**Rattus norvegicus Clip4 (CAP-GLY domain containing linker protein family, member 4) [A0ABK0M3V3]**

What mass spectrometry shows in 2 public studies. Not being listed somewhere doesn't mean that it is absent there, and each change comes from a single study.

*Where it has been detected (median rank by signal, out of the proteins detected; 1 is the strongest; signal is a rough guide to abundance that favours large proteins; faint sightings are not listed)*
  INS-1E cells | #7000 of 10000 (1 study)

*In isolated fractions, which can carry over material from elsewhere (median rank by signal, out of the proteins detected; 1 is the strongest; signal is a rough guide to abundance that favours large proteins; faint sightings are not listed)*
  spermatids, manchette | #460 of 1700 (1 study)

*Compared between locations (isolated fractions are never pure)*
  Rattus norvegicus INS-1E cells | nucleus vs total lysate | 4.1-fold higher (n=3)